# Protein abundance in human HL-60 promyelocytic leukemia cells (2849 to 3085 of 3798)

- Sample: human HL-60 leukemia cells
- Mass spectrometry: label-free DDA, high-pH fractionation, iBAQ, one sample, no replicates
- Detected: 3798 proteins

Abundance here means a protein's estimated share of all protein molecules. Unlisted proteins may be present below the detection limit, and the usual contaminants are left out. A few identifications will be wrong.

- Chloride channel CLIC-like protein 1 (CLCC1) [Q96S66] | 4.7 ppm
- Sedoheptulokinase (SHPK) [Q9UHJ6] | 4.6 ppm
- Target of rapamycin complex 2 subunit MAPKAP1 (MAPKAP1) [Q9BPZ7] | 4.6 ppm
- WD repeat-containing protein 36 (WDR36) [Q8NI36] | 4.6 ppm
- F-box only protein 4 (FBXO4) [Q9UKT5] | 4.6 ppm
- HAUS augmin-like complex subunit 1 (HAUS1) [Q96CS2] | 4.6 ppm
- Small ribosomal subunit protein uS19 (RPS15) [P62841] | 4.6 ppm
- Transmembrane protein 126A (TMEM126A) [Q9H061] | 4.6 ppm
- DNA (cytosine-5)-methyltransferase 3A (DNMT3A) [Q9Y6K1] | 4.6 ppm
- UDP-glucose 6-dehydrogenase (UGDH) [O60701] | 4.6 ppm
- Nuclear receptor coactivator 6 (NCOA6) [Q14686] | 4.6 ppm
- Elongator complex protein 4 (ELP4) [Q96EB1] | 4.6 ppm
- Nucleosome-remodeling factor subunit BPTF (BPTF) [Q12830] | 4.6 ppm
- Ras-related GTP-binding protein A (RRAGA/RRAGB) [Q7L523] | 4.6 ppm
- Tonsoku-like protein (TONSL) [Q96HA7] | 4.6 ppm
- Splicing factor, arginine/serine-rich 19 (SCAF1) [Q9H7N4] | 4.6 ppm
- Inositol 1,4,5-trisphosphate-gated calcium channel ITPR1 (ITPR1) [Q14643] | 4.5 ppm
- Chromodomain-helicase-DNA-binding protein 8 (CHD8) [Q9HCK8] | 4.5 ppm
- STE20-like serine/threonine-protein kinase (SLK) [Q9H2G2] | 4.5 ppm
- Chromatin assembly factor 1 subunit A (CHAF1A) [Q13111] | 4.5 ppm
- NAD kinase (NADK) [O95544] | 4.5 ppm
- Enolase-phosphatase E1 (ENOPH1) [Q9UHY7] | 4.5 ppm
- tRNA-dihydrouridine(20) synthase [NAD(P)+]-like (DUS2) [Q9NX74] | 4.5 ppm
- DNA-binding protein SATB2 (SATB2) [Q9UPW6] | 4.5 ppm
- RAB7A-interacting MON1-CCZ1 complex subunit 1 (RIMOC1) [A6NDU8] | 4.5 ppm
- Rab GTPase-binding effector protein 1 (RABEP1) [Q15276] | 4.5 ppm
- Proline-rich AKT1 substrate 1 (AKT1S1) [Q96B36] | 4.5 ppm
- G patch domain-containing protein 4 (GPATCH4) [Q5T3I0] | 4.5 ppm
- Phosphatidylinositol 4-kinase alpha (PI4KA) [P42356] | 4.5 ppm
- Antigen peptide transporter 1 (TAP1) [Q03518] | 4.4 ppm
- Protein sel-1 homolog 1 (SEL1L) [Q9UBV2] | 4.4 ppm
- CAP-Gly domain-containing linker protein 1 (CLIP1) [P30622] | 4.4 ppm
- Mucolipin-1 (MCOLN1) [Q9GZU1] | 4.4 ppm
- Chromatin assembly factor 1 subunit B (CHAF1B) [Q13112] | 4.4 ppm
- Leucine zipper protein 1 (LUZP1) [Q86V48] | 4.4 ppm
- RNA polymerase II-associated protein 1 (RPAP1) [Q9BWH6] | 4.4 ppm
- Ubiquitin carboxyl-terminal hydrolase 16 (USP16) [Q9Y5T5] | 4.4 ppm
- Poly(A) polymerase gamma (PAPOLG) [Q9BWT3] | 4.4 ppm
- Fatty acyl-CoA reductase 1 (FAR1) [Q8WVX9] | 4.4 ppm
- Germinal-center associated nuclear protein (MCM3AP) [O60318] | 4.4 ppm
- Serine/threonine-protein phosphatase 6 regulatory subunit 2 (PPP6R2) [O75170] | 4.4 ppm
- Mitochondrial ribonuclease P catalytic subunit (PRORP) [O15091] | 4.4 ppm
- Pumilio homolog 3 (PUM3) [Q15397] | 4.4 ppm
- Gamma-tubulin complex component 4 (TUBGCP4) [Q9UGJ1] | 4.4 ppm
- Solute carrier family 12 member 7 (SLC12A7) [Q9Y666] | 4.4 ppm
- UBX domain-containing protein 6 (UBXN6) [Q9BZV1] | 4.3 ppm
- Mediator of RNA polymerase II transcription subunit 16 (MED16) [Q9Y2X0] | 4.3 ppm
- Phosphatidylinositol 4-kinase type 2-alpha (PI4K2A) [Q9BTU6] | 4.3 ppm
- Integrator complex subunit 5 (INTS5) [Q6P9B9] | 4.3 ppm
- Structural maintenance of chromosomes protein 6 (SMC6) [Q96SB8] | 4.3 ppm
- Ribonucleases P/MRP protein subunit POP1 (POP1) [Q99575] | 4.3 ppm
- Retinol dehydrogenase 14 (RDH14) [Q9HBH5] | 4.3 ppm
- Protein furry homolog-like (FRYL) [O94915] | 4.3 ppm
- Ubiquitin-protein ligase E3A (UBE3A) [Q05086] | 4.3 ppm
- SRSF protein kinase 2 (SRPK2) [P78362] | 4.3 ppm
- tRNA pseudouridine synthase Pus10 (PUS10) [Q3MIT2] | 4.3 ppm
- Eukaryotic translation initiation factor 2-alpha kinase 1 (EIF2AK1) [Q9BQI3] | 4.3 ppm
- Palmitoyltransferase ZDHHC5 (ZDHHC5) [Q9C0B5] | 4.3 ppm
- Vacuolar protein sorting-associated protein 52 homolog (VPS52) [Q8N1B4] | 4.2 ppm
- Synaptojanin-2 (SYNJ2) [O15056] | 4.2 ppm
- Ubiquitin carboxyl-terminal hydrolase 24 (USP24) [Q9UPU5] | 4.2 ppm
- Guanine nucleotide-binding protein subunit alpha-15 (GNA15) [P30679] | 4.2 ppm
- Zinc finger CCCH domain-containing protein 7B (ZC3H7B) [Q9UGR2] | 4.2 ppm
- AT-rich interactive domain-containing protein 3A (ARID3A) [Q99856] | 4.2 ppm
- KAT8 regulatory NSL complex subunit 1 (KANSL1) [Q7Z3B3] | 4.2 ppm
- Probable bifunctional dTTP/UTP pyrophosphatase/methyltransferase protein (ASMTL) [O95671] | 4.2 ppm
- Double-stranded RNA-specific editase 1 (ADARB1) [P78563] | 4.2 ppm
- von Willebrand factor A domain-containing protein 8 (VWA8) [A3KMH1] | 4.2 ppm
- Lys-63-specific deubiquitinase BRCC36 (BRCC3) [P46736] | 4.2 ppm
- E3 ubiquitin-protein ligase UHRF1 (UHRF1) [Q96T88] | 4.2 ppm
- Thioredoxin-interacting protein (TXNIP) [Q9H3M7] | 4.2 ppm
- V-type proton ATPase 116 kDa subunit a 1 (ATP6V0A1) [Q93050] | 4.2 ppm
- Bromodomain adjacent to zinc finger domain protein 1A (BAZ1A) [Q9NRL2] | 4.2 ppm
- Rho guanine nucleotide exchange factor 18 (ARHGEF18) [Q6ZSZ5] | 4.2 ppm
- ERO1-like protein alpha (ERO1A) [Q96HE7] | 4.1 ppm
- Shugoshin 1 (SGO1) [Q5FBB7] | 4.1 ppm
- Carbohydrate deacetylase (YDJC) [A8MPS7] | 4.1 ppm
- General transcription and DNA repair factor IIH helicase/translocase subunit XPB (ERCC3) [P19447] | 4.1 ppm
- Dystonin (DST) [Q03001] | 4.1 ppm
- POZ-, AT hook-, and zinc finger-containing protein 1 (PATZ1) [Q9HBE1] | 4.1 ppm
- Centromere protein F (CENPF) [P49454] | 4.1 ppm
- Nuclear factor of activated T-cells, cytoplasmic 3 (NFATC3) [Q12968] | 4.1 ppm
- Serine/threonine-protein kinase mTOR (MTOR) [P42345] | 4.1 ppm
- RAC-beta serine/threonine-protein kinase (AKT2) [P31751] | 4.1 ppm
- Histone-lysine N-methyltransferase EHMT2 (EHMT2) [Q96KQ7] | 4.1 ppm
- Glycerol kinase (GK/GK3) [P32189] | 4.1 ppm
- Holliday junction recognition protein (HJURP) [Q8NCD3] | 4.1 ppm
- Signal transducer and activator of transcription 5A (STAT5A) [P42229] | 4.1 ppm
- FGFR1 oncogene partner 2 (FGFR1OP2) [Q9NVK5] | 4.1 ppm
- Peptidyl-prolyl cis-trans isomerase-like 4 (PPIL4) [Q8WUA2] | 4.1 ppm
- N-alpha-acetyltransferase 30 (NAA30) [Q147X3] | 4.1 ppm
- Protein FAM114A2 (FAM114A2) [Q9NRY5] | 4.1 ppm
- Histone acetyltransferase p300 (EP300) [Q09472] | 4.1 ppm
- Nuclear factor of activated T-cells, cytoplasmic 2 (NFATC2) [Q13469] | 4.1 ppm
- Ral GTPase-activating protein subunit beta (RALGAPB) [Q86X10] | 4 ppm
- RNA polymerase II subunit A C-terminal domain phosphatase (CTDP1) [Q9Y5B0] | 4 ppm
- Ubiquitin carboxyl-terminal hydrolase 3 (USP3) [Q9Y6I4] | 4 ppm
- Mitogen-activated protein kinase kinase kinase 4 (MAP3K4) [Q9Y6R4] | 4 ppm
- Atypical kinase COQ8A, mitochondrial (COQ8A) [Q8NI60] | 4 ppm
- FMR1-interacting protein NUFIP1 (NUFIP1) [Q9UHK0] | 4 ppm
- Phenylalanine--tRNA ligase, mitochondrial (FARS2) [O95363] | 4 ppm
- General transcription factor 3C polypeptide 4 (GTF3C4) [Q9UKN8] | 4 ppm
- DNA-directed RNA polymerase III subunit RPC1 (POLR3A) [O14802] | 4 ppm
- Regulator of nonsense transcripts 2 (UPF2) [Q9HAU5] | 4 ppm
- Huntingtin-interacting protein 1-related protein (HIP1R) [O75146] | 4 ppm
- Nondiscriminating glutamyl-tRNA synthetase EARS2, mitochondrial (EARS2) [Q5JPH6] | 4 ppm
- Centrosomal protein 43 (CEP43) [O95684] | 3.9 ppm
- WD repeat-containing protein 89 (WDR89) [Q96FK6] | 3.9 ppm
- Tripartite motif-containing protein 26 (TRIM26) [Q12899] | 3.9 ppm
- DNA topoisomerase 3-beta-1 (TOP3B) [O95985] | 3.9 ppm
- Splicing factor Cactin (CACTIN) [Q8WUQ7] | 3.9 ppm
- Phospholipid-transporting ATPase IG (ATP11C) [Q8NB49] | 3.9 ppm
- Exocyst complex component 2 (EXOC2) [Q96KP1] | 3.9 ppm
- Importin-8 (IPO8) [O15397] | 3.9 ppm
- Myelin protein zero-like protein 1 (MPZL1) [O95297] | 3.9 ppm
- Serine/threonine-protein phosphatase 6 regulatory ankyrin repeat subunit C (ANKRD52) [Q8NB46] | 3.9 ppm
- Protein transport protein Sec24D (SEC24D) [O94855] | 3.9 ppm
- KAT8 regulatory NSL complex subunit 3 (KANSL3) [Q9P2N6] | 3.9 ppm
- DnaJ homolog subfamily C member 3 (DNAJC3) [Q13217] | 3.8 ppm
- Dual specificity protein kinase CLK4 (CLK4/CLK1) [Q9HAZ1] | 3.8 ppm
- Sororin (CDCA5) [Q96FF9] | 3.8 ppm
- 5'-3' exonuclease PLD3 (PLD3) [Q8IV08] | 3.8 ppm
- Golgi integral membrane protein 4 (GOLIM4) [O00461] | 3.8 ppm
- Protein EFR3 homolog A (EFR3A) [Q14156] | 3.8 ppm
- DISP complex protein LRCH3 (LRCH3) [Q96II8] | 3.8 ppm
- Ubiquitin carboxyl-terminal hydrolase 36 (USP36) [Q9P275] | 3.8 ppm
- Anaphase-promoting complex subunit 1 (ANAPC1) [Q9H1A4] | 3.7 ppm
- 1-phosphatidylinositol 4,5-bisphosphate phosphodiesterase beta-3 (PLCB3) [Q01970] | 3.7 ppm
- G2 and S phase-expressed protein 1 (GTSE1) [Q9NYZ3] | 3.7 ppm
- Phosphoacetylglucosamine mutase (PGM3) [O95394] | 3.7 ppm
- TBC1 domain family member 9B (TBC1D9B) [Q66K14] | 3.7 ppm
- Aflatoxin B1 aldehyde reductase member 2 (AKR7A2) [O43488] | 3.7 ppm
- Alpha-(1,3)-fucosyltransferase 4 (FUT4) [P22083] | 3.7 ppm
- Putative RNA polymerase II subunit B1 CTD phosphatase RPAP2 (RPAP2) [Q8IXW5] | 3.7 ppm
- SIN3-HDAC complex-associated factor (SINHCAF) [Q9NP50] | 3.7 ppm
- Protein ELYS (AHCTF1) [Q8WYP5] | 3.7 ppm
- tRNA (guanine(27)-N(2))-dimethyltransferase (TRMT1L) [Q7Z2T5] | 3.7 ppm
- Conserved oligomeric Golgi complex subunit 4 (COG4) [Q9H9E3] | 3.7 ppm
- L-2-hydroxyglutarate dehydrogenase, mitochondrial (L2HGDH) [Q9H9P8] | 3.7 ppm
- Lanosterol synthase (LSS) [P48449] | 3.7 ppm
- Torsin-1A-interacting protein 2 (TOR1AIP2) [Q8NFQ8] | 3.7 ppm
- Protein DOP1B (DOP1B) [Q9Y3R5] | 3.7 ppm
- Bcl-2-like protein 13 (BCL2L13) [Q9BXK5] | 3.7 ppm
- Influenza virus NS1A-binding protein (IVNS1ABP) [Q9Y6Y0] | 3.7 ppm
- Inositol-tetrakisphosphate 1-kinase (ITPK1) [Q13572] | 3.6 ppm
- E3 ubiquitin-protein transferase RMND5A (RMND5A) [Q9H871] | 3.6 ppm
- Bridging integrator 2 (BIN2) [Q9UBW5] | 3.6 ppm
- Dihydroorotate dehydrogenase (quinone), mitochondrial (DHODH) [Q02127] | 3.6 ppm
- Nipped-B-like protein (NIPBL) [Q6KC79] | 3.6 ppm
- Kinetochore-associated protein DSN1 homolog (DSN1) [Q9H410] | 3.6 ppm
- Spermatid perinuclear RNA-binding protein (STRBP) [Q96SI9] | 3.6 ppm
- COP9 signalosome complex subunit 3 (COPS3) [Q9UNS2] | 3.6 ppm
- Ankyrin repeat and LEM domain-containing protein 2 (ANKLE2) [Q86XL3] | 3.6 ppm
- Opioid growth factor receptor (OGFR) [Q9NZT2] | 3.6 ppm
- Centrosomal protein of 97 kDa (CEP97) [Q8IW35] | 3.6 ppm
- Auxilin (DNAJC6) [O75061] | 3.5 ppm
- Ribonuclease 3 (DROSHA) [Q9NRR4] | 3.5 ppm
- Uncharacterized protein C3orf38 (C3orf38) [Q5JPI3] | 3.5 ppm
- Deoxyhypusine synthase (DHPS) [P49366] | 3.5 ppm
- Serine/threonine-protein kinase Nek9 (NEK9) [Q8TD19] | 3.5 ppm
- Tyrosine-protein phosphatase non-receptor type 23 (PTPN23) [Q9H3S7] | 3.5 ppm
- Nucleolar GTP-binding protein 2 (GNL2) [Q13823] | 3.5 ppm
- Wings apart-like protein homolog (WAPL) [Q7Z5K2] | 3.4 ppm
- Ufm1-specific protease 2 (UFSP2) [Q9NUQ7] | 3.4 ppm
- Developmentally-regulated GTP-binding protein 1 (DRG1) [Q9Y295] | 3.4 ppm
- Nonsense-mediated mRNA decay factor SMG8 (SMG8) [Q8ND04] | 3.4 ppm
- RNA-binding protein 28 (RBM28) [Q9NW13] | 3.4 ppm
- Vacuolar protein sorting-associated protein 72 homolog (VPS72) [Q15906] | 3.4 ppm
- N-lysine methyltransferase SMYD2 (SMYD2) [Q9NRG4] | 3.4 ppm
- HAUS augmin-like complex subunit 6 (HAUS6) [Q7Z4H7] | 3.4 ppm
- Cyclin-dependent kinase 12 (CDK12) [Q9NYV4] | 3.4 ppm
- Trafficking protein particle complex subunit 10 (TRAPPC10) [P48553] | 3.4 ppm
- Large neutral amino acids transporter small subunit 3 (SLC43A1) [O75387] | 3.4 ppm
- 2'-5'-oligoadenylate synthase 3 (OAS3) [Q9Y6K5] | 3.4 ppm
- Phosphopantothenate--cysteine ligase (PPCS) [Q9HAB8] | 3.4 ppm
- Small ribosomal subunit protein uS3m (MRPS24) [Q96EL2] | 3.4 ppm
- E3 ubiquitin-protein ligase TRIM21 (TRIM21) [P19474] | 3.4 ppm
- Sorting nexin-4 (SNX4) [O95219] | 3.4 ppm
- Zinc finger MYM-type protein 4 (ZMYM4) [Q5VZL5] | 3.4 ppm
- E3 ubiquitin-protein ligase AMFR (AMFR) [Q9UKV5] | 3.3 ppm
- RCC1-like G exchanging factor-like protein (RCC1L) [Q96I51] | 3.3 ppm
- Protein TASOR (TASOR) [Q9UK61] | 3.3 ppm
- BAG family molecular chaperone regulator 4 (BAG4) [O95429] | 3.3 ppm
- Glycogen phosphorylase, brain form (PYGB) [P11216] | 3.3 ppm
- Cip1-interacting zinc finger protein (CIZ1) [Q9ULV3] | 3.3 ppm
- THAP domain-containing protein 11 (THAP11) [Q96EK4] | 3.3 ppm
- Fragile X mental retardation protein 1 (FMR1) [A0A087WY29] | 3.3 ppm
- Glutathione synthetase (GSS) [P48637] | 3.3 ppm
- Gigaxonin (GAN) [Q9H2C0] | 3.3 ppm
- KN motif and ankyrin repeat domain-containing protein 1 (KANK1) [Q14678] | 3.3 ppm
- Diacylglycerol kinase zeta (DGKZ) [Q13574] | 3.3 ppm
- Perilipin-2 (PLIN2) [Q99541] | 3.3 ppm
- SR-related and CTD-associated factor 8 (SCAF8) [Q9UPN6] | 3.3 ppm
- Serine/threonine-protein kinase 11-interacting protein (STK11IP) [Q8N1F8] | 3.3 ppm
- CLIP-associating protein 1 (CLASP2) [E7ERI8] | 3.3 ppm
- Mitochondrial thiamine pyrophosphate carrier (SLC25A19) [Q9HC21] | 3.3 ppm
- Thioredoxin, mitochondrial (TXN2) [Q99757] | 3.3 ppm
- Leukocyte receptor cluster member 8 (LENG8) [Q96PV6] | 3.3 ppm
- Ras GTPase-activating protein 1 (RASA1) [P20936] | 3.3 ppm
- Core histone macro-H2A.2 (MACROH2A2) [Q9P0M6] | 3.3 ppm
- Integrin alpha-6 (ITGA6) [P23229] | 3.3 ppm
- Nuclear protein localization protein 4 homolog (NPLOC4) [Q8TAT6] | 3.2 ppm
- AMP deaminase 3 (AMPD3/AMPD1) [Q01432] | 3.2 ppm
- DDB1- and CUL4-associated factor 4 (DCAF4/DCAF4L1) [Q8WV16] | 3.2 ppm
- Maleylacetoacetate isomerase (GSTZ1) [O43708] | 3.2 ppm
- Nuclear pore complex protein Nup85 (NUP85) [Q9BW27] | 3.2 ppm
- Structure-specific endonuclease subunit SLX4 (SLX4) [Q8IY92] | 3.2 ppm
- Nesprin-3 (SYNE3) [Q6ZMZ3] | 3.2 ppm
- 2-5A-dependent ribonuclease (RNASEL) [Q05823] | 3.1 ppm
- Ubiquitin carboxyl-terminal hydrolase 4 (USP4) [Q13107] | 3.1 ppm
- Rho GTPase-activating protein 45 (ARHGAP45) [Q92619] | 3.1 ppm
- 7SK snRNA methylphosphate capping enzyme (MEPCE) [Q7L2J0] | 3.1 ppm
- Vacuolar protein sorting-associated protein 18 homolog (VPS18) [Q9P253] | 3.1 ppm
- Terminal uridylyltransferase 7 (TUT7) [Q5VYS8] | 3.1 ppm
- Forkhead box protein P4 (FOXP4) [Q8IVH2] | 3.1 ppm
- E3 ubiquitin-protein ligase RNF14 (RNF14) [Q9UBS8] | 3.1 ppm
- 5'-3' exoribonuclease 1 (XRN1) [Q8IZH2] | 3.1 ppm
- Large ribosomal subunit protein mL50 (MRPL50) [Q8N5N7] | 3.1 ppm
- Peroxisomal bifunctional enzyme (EHHADH) [Q08426] | 3.1 ppm
- Transmembrane protein 209 (TMEM209) [Q96SK2] | 3.1 ppm
- Disco-interacting protein 2 homolog B (DIP2B) [Q9P265] | 3.1 ppm
- 2-(3-amino-3-carboxypropyl)histidine synthase subunit 2 (DPH2) [Q9BQC3] | 3.1 ppm
- DNA-directed RNA polymerase III subunit RPC5 (POLR3E) [Q9NVU0] | 3.1 ppm
- Sulfiredoxin-1 (SRXN1) [Q9BYN0] | 3.1 ppm
- Syntenin-1 (SDCBP) [O00560] | 3.1 ppm
- SHC SH2 domain-binding protein 1 (SHCBP1) [Q8NEM2] | 3.1 ppm
- Enoyl-CoA delta isomerase 2 (ECI2) [O75521] | 3 ppm
- Superkiller complex protein 3 (SKIC3) [Q6PGP7] | 3 ppm
- RAD50-interacting protein 1 (RINT1) [Q6NUQ1] | 3 ppm
- Conserved oligomeric Golgi complex subunit 7 (COG7) [P83436] | 3 ppm
- M-phase phosphoprotein 8 (MPHOSPH8) [Q99549] | 3 ppm
- Ubiquitin carboxyl-terminal hydrolase 9X (USP9X) [Q93008] | 3 ppm
- Ethanolamine-phosphate cytidylyltransferase (PCYT2) [Q99447] | 3 ppm
- Ubiquitin-conjugating enzyme E2 N (UBE2N) [P61088] | 3 ppm
- Focadhesin (FOCAD) [Q5VW36] | 3 ppm
- Transcription initiation factor TFIID subunit 4 (TAF4) [O00268] | 3 ppm
- Protein VAC14 homolog (VAC14) [Q08AM6] | 3 ppm